== Atf7ip Activating transcription factor 7-interacting protein 1, Mus musculus [Q7TT18] ==

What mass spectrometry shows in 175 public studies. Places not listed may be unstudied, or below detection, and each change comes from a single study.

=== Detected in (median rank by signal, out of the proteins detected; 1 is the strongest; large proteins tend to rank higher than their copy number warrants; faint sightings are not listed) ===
* ML-1 cells  no. 1700 of 7000 (1 study)
* blood progenitor cells  no. 1900 of 8300 (1 study)
* cortical GFP-negative cells  no. 1200 of 3200 (1 study)
* B cells  no. 1900 of 6800 (2 studies, 1100 to 2700)
* embryo  no. 1900 of 5700 (1 study)
* preMegE bone marrow progenitors  no. 1600 of 4200 (1 study)
* Paneth cells  no. 1700 of 4600 (1 study)
* Paneth cells (Mus musculus with Salmonella enterica)  no. 1800 of 4600 (1 study)
* preCFU-E bone marrow progenitors  no. 1700 of 4400 (1 study)
* muscle stem cells  no. 2200 of 6900 (1 study)
* ovary  no. 2400 of 7900 (1 study)
* E0771 cells  no. 2100 of 6000 (1 study)
* embryonic stem cells  no. 2100 of 5200 (19 studies, middle half 1700 to 2800)
* head  no. 2200 of 5800 (1 study)
* lymph node T cells  no. 2400 of 7000 (1 study)
* retinal progenitor cells  no. 2000 of 4700 (1 study)
* embryonic cerebral cortex  no. 2300 of 6200 (2 studies)
* embryo head  no. 2500 of 7400 (1 study)
* KP-1 cells  no. 1900 of 3600 (1 study)
* posterior presomitic mesoderm  no. 2800 of 7400 (1 study)
* thymus  no. 3000 of 7800 (3 studies, 2300 to 4000)
* CGR8 cells  no. 2600 of 6000 (1 study)
* spleen B cells  no. 2600 of 5900 (2 studies)
* somites  no. 2900 of 7500 (1 study)
* Th17 cells  no. 2600 of 6000 (1 study)
* bone marrow pro/pre-B cells  no. 2200 of 4200 (1 study)
* hepatoma cells  no. 3200 of 8600 (1 study)
* anterior presomitic mesoderm  no. 3000 of 7500 (1 study)
* mast cells  no. 2800 of 6600 (1 study)
* activated B cells  no. 3100 of 7800 (2 studies, 3000 to 3300)
* naive CD8+ T cells  no. 2500 of 4700 (2 studies, 2200 to 2700)
* NIH-3T3 cells  no. 3000 of 6800 (3 studies, 2700 to 4400)
* AML cells  no. 2700 of 5600 (1 study)
* small intestine  no. 3000 of 6900 (1 study)
* CD4+ T cells  no. 3100 of 7100 (6 studies, 1800 to 4800)
* induced regulatory T cells  no. 2300 of 3800 (1 study)
* KPK cells  no. 2300 of 3700 (1 study)
* B16-F10 cells  no. 3300 of 7400 (1 study)
* CD8+ T cells  no. 3100 of 6800 (9 studies, middle half 2600 to 3800)
* neocortex  no. 2700 of 5100 (1 study)
* brain endothelial cells  no. 3300 of 7200 (1 study)
* T cells  no. 3000 of 6100 (3 studies, 2600 to 3500)
* pancreatic epithelial cells  no. 2800 of 5400 (1 study)
* primary myoblasts  no. 3000 of 6000 (1 study)
* marginal zone B cells  no. 2800 of 4900 (1 study)
* splenic marginal zone B cells  no. 2800 of 4900 (1 study)
* cortical neurons (Mus musculus with West Nile virus)  no. 2900 of 4800 (1 study)
* pluripotent stem cells  no. 3500 of 7000 (1 study)
* Th2 cells  no. 3500 of 7200 (2 studies, 3000 to 4100)
* colon epithelial cells  no. 3600 of 7300 (2 studies, 3600 to 3700)
* microglia  no. 3600 of 7000 (5 studies, 790 to 4600)
* tenocytes  no. 3400 of 6200 (1 study)
* activated splenocytes  no. 3100 of 5000 (1 study)
* spleen  no. 3900 of 8100 (7 studies, 1800 to 5700)
* MutuDC cells  no. 3600 of 6400 (1 study)
* Pfa1 cells  no. 2800 of 4100 (1 study)
* bone marrow monocytes  no. 2900 of 4200 (1 study)
* naive CD4+ T cells  no. 3000 of 4500 (1 study)
* bone marrow inflammatory monocytes  no. 3700 of 6700 (1 study)
* spinal cord neural stem cells  no. 3300 of 5400 (1 study)
* spinal cord  no. 3800 of 6900 (1 study)
* peritoneal exudate cells  no. 3200 of 4700 (1 study)
* lung adenocarcinoma cells  no. 3400 of 5500 (1 study)
* IMG microglial cells  no. 4100 of 7700 (2 studies, 3500 to 4600)
* cytotoxic T cells  no. 3800 of 6700 (4 studies, 2800 to 4300)
* retina  no. 4000 of 7500 (2 studies, 3900 to 4200)
* gastruloids  no. 3300 of 5000 (1 study)
* blood myeloid cells  no. 3600 of 6000 (1 study)
* bone marrow-derived macrophages  no. 4200 of 8000 (2 studies, 3800 to 4700)
* cardiac outflow tract  no. 3800 of 6200 (1 study)
* kidney  no. 3900 of 6800 (1 study)
* spinal cord stem cell cultures  no. 3400 of 4900 (1 study)
* spermatogonia  no. 4100 of 7300 (1 study)
* astrocytes  no. 4000 of 6800 (2 studies)
* cortical neurons  no. 4000 of 6900 (3 studies, 2400 to 4800)
* cortex  no. 4000 of 6700 (1 study)
* BMA3.1A7 cells  no. 3700 of 5500 (1 study)
* testis  no. 4600 of 8400 (3 studies, 4300 to 4800)
* femur  no. 4000 of 6200 (1 study)
* embryonic fibroblasts  no. 4200 of 6800 (9 studies, middle half 4000 to 4300)
* J774A.1 cells  no. 4000 of 5900 (1 study)
* MH22a cells  no. 4100 of 6300 (1 study)
* lung  no. 4900 of 9100 (3 studies, 4600 to 5300)
* Neuro-2a cells  no. 4400 of 7200 (2 studies, 3600 to 5200)
* hippocampus  no. 4300 of 6800 (1 study)
* spinal cord macrophages  no. 4800 of 8400 (1 study)
* neuroblastoma tumor  no. 4800 of 8200 (2 studies, 3100 to 6500)
* immortalized bone marrow-derived macrophages  no. 4200 of 6300 (1 study)
* colon epithelium (Mus musculus with Citrobacter rodentium)  no. 4200 of 6300 (1 study)
* glomerulus  no. 4600 of 7200 (2 studies, 3700 to 5400)
* forearm bone  no. 4400 of 6400 (1 study)
* C2C12 cells  no. 4700 of 7200 (1 study)
* liver  no. 4700 of 7000 (5 studies, 2300 to 5900)
* colon  no. 5400 of 8800 (3 studies, 4900 to 5500)
* primary neurons  no. 5500 of 9200 (1 study)
* fibroblasts  no. 5200 of 7900 (1 study)
* glomeruli  no. 5800 of 9700 (1 study)
* striatum  no. 5600 of 8800 (1 study)
* brain  no. 5800 of 9400 (3 studies, 5300 to 6700)
* pancreas  no. 5500 of 7900 (1 study)
* kidney glomerulus  no. 6000 of 8800 (1 study)

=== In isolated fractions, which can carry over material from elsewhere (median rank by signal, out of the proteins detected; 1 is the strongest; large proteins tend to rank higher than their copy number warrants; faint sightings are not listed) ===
* C2C12 cells, nucleus  no. 880 of 5800 (1 study)
* embryonic stem cells, chromatin  no. 870 of 3400 (4 studies, 700 to 1300)
* embryonic stem cells, nucleus  no. 1300 of 6700 (1 study)
* early differentiated embryonic stem cells, chromatin  no. 1100 of 4200 (1 study)

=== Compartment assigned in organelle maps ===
* nuclear chromatin  E14TG2a cells
* chromatin  E14TG2a cells

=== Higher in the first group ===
* wild-type C. rodentium-attached cells (6 dpi) vs uninfected, in EpCAM+ colonic epithelial cells sorted from distal colon of C57BL/6 mice: 1.8× (n=3)
* CRM12 C. rodentium-attached cells (6 dpi) vs uninfected, in EpCAM+ colonic epithelial cells sorted from distal colon of C57BL/6 mice: 1.7× (n=3)
* epiblast-like cells (48 h differentiation) vs naive embryonic stem cells, both wild type, in epiblast-like cells differentiated for 48 h from mouse J1 embryonic stem cells vs naive mouse J1 embryonic stem cells cultured in 2i/LIF: 2.2× (n=3)
* wild-type Citrobacter rodentium infection vs uninfected, in intestinal epithelial cells isolated from the colon of mice: 1.6× (n=2)
* late 2-cell embryo vs late 1-cell embryo, in mouse oocytes and preimplantation embryos: 2× (n=3)
* cerulein-induced acute pancreatitis vs sham, in pancreas of mice: 1.7× (n=6)
* Pkp2 conditional knockout vs control, in right ventricle of mice: 1.5× (n=5)
* early pachytene vs zygotene spermatocytes, in sorted male germ cells from mouse testis: 2.1× (n=3)

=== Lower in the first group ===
* 8-cell embryo vs 4-cell embryo, in mouse oocytes and preimplantation embryos: 2.3× (n=3)
* activated vs naive, in primary B cells from mouse lymph nodes: 1.5× (n=3)
* Compound 27 Elovl1 inhibitor (7 days) vs vehicle, in membrane fraction of bone marrow cells from INR leukemic mice co-cultured with bone marrow endothelial cells: 1.5× (n=3)
* 4 weeks vs 1 week of age, in brain of C57BL/6J mice: 2.4× (n=9)
* NMDA-induced chemical LTD vs untreated, in primary cortical neurons cultured from E16.5 C57BL/6 mouse embryos: 1.7× (n=4)
* serum/LIF steady state vs 2iL ground state, in mouse E14Tg2a embryonic stem cells: 1.5× (n=3)
* 4 weeks vs 1 week of age, in kidney of C57BL/6J mice: 3.8× (n=10)
* IgE and IL-4 vs untreated, in cultured primary mouse mast cells: 1.7× (n=4)
* IL-4 and IL-33 vs untreated, in cultured primary mouse mast cells: 1.7× (n=4)
* IgE, IL-4 and IL-33 vs untreated, in cultured primary mouse mast cells: 2.3× (n=4)
* 24 h 2D culture of primary hepatocytes vs whole liver, in primary hepatocytes isolated from liver of adult male C57BL/6NTac mice and 2D-cultured vs liver of adult male C57BL/6NTac mice: 3× (n=8)
* early diplotene vs late pachytene spermatocytes, in sorted male germ cells from mouse testis: 2.6× (n=3)

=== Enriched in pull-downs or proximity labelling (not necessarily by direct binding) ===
* EdU pulse vs DMSO control, harvested immediately, in streptavidin pull-downs of EdU-labelled DNA-bound proteins from murine polyomavirus-infected C57 mouse embryonic fibroblasts: quantified only in Pulse EdU (n=5)
* BirA*-LSD1 pull-down vs BirA*-NLS, before retinoic acid, in streptavidin pull-downs from mouse embryonic stem cells stably expressing BirA* fusion proteins: 4.5× (n=4)
* BirA*-LSD1 pull-down vs BirA*-NLS, retinoic acid for 24 h, in streptavidin pull-downs from mouse embryonic stem cells stably expressing BirA* fusion proteins: 6.9× (n=4)
* BirA*-LSD1 pull-down vs BirA*-NLS, retinoic acid for 66 h, in streptavidin pull-downs from mouse embryonic stem cells stably expressing BirA* fusion proteins: 11× (n=4)

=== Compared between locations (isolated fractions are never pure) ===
* thymus vs spleen, in Mus musculus: 2.8× higher (n=3)

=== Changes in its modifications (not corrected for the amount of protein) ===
* S372 phosphorylation (Q7TT18): JAK2 V617F vs wild-type JAK2, both untreated, in mouse Ba/F3 pro-B cells expressing JAK2: quantified only in WT untreated (n=4)
* S501 phosphorylation (Q7TT18): HBSS starvation (1 h) vs fed DMEM, in ULK1-re-expressing cells, in ULK1/ULK2 double knockout mouse embryonic fibroblasts: 2.2× higher (n=5)
* S501 phosphorylation (Q7TT18): etoposide (0.5 µM, 4 h) vs untreated, in mouse embryonic stem cells grown in SILAC medium: 7.1× higher (n=2)
* S511 phosphorylation (Q7TT18): TNF vs untreated, both insulin-stimulated, in mouse 3T3-L1 adipocytes differentiated in culture: 2.1× higher (n=4)
* S511 phosphorylation (Q7TT18): JAK2 V617F vs wild-type JAK2, both untreated, in mouse Ba/F3 pro-B cells expressing JAK2: quantified only in V617F untreated (n=4)
* S511 phosphorylation (Q7TT18): ruxolitinib and EPO vs EPO alone, wild-type JAK2, in mouse Ba/F3 pro-B cells expressing JAK2: quantified only in WT RUX+EPO (n=4)
* S511 phosphorylation (Q7TT18): Ybx1 shRNA knockdown vs non-targeting shRNA, in mouse Ba/F3 pro-B cells expressing JAK2 V617F: 1.7× higher (n=4)
* S511 phosphorylation (Q7TT18): HBSS starvation (1 h) vs fed DMEM, in ULK1-re-expressing cells, in ULK1/ULK2 double knockout mouse embryonic fibroblasts: 1.9× higher (n=5)
* S57 phosphorylation (Q7TT18): HBSS starvation (1 h) vs fed DMEM, in ULK1-re-expressing cells, in ULK1/ULK2 double knockout mouse embryonic fibroblasts: 1.6× higher (n=5)
* S593 phosphorylation (Q7TT18): JAK2 V617F vs wild-type JAK2, both untreated, in mouse Ba/F3 pro-B cells expressing JAK2: quantified only in V617F untreated (n=4)
* S593 phosphorylation (Q7TT18): 32 °C vs 37 °C, both in 350 mOsm/l medium, in quiescent primary lung fibroblasts from mice, grown to confluence in culture: 1.4× lower (n=2)
* S700 phosphorylation (Q7TT18): Ybx1 shRNA knockdown vs non-targeting shRNA, in mouse Ba/F3 pro-B cells expressing JAK2 V617F: 1.7× higher (n=4)
* S885 phosphorylation (Q7TT18): JAK2 V617F vs wild-type JAK2, both untreated, in mouse Ba/F3 pro-B cells expressing JAK2: 1.7× lower (n=4)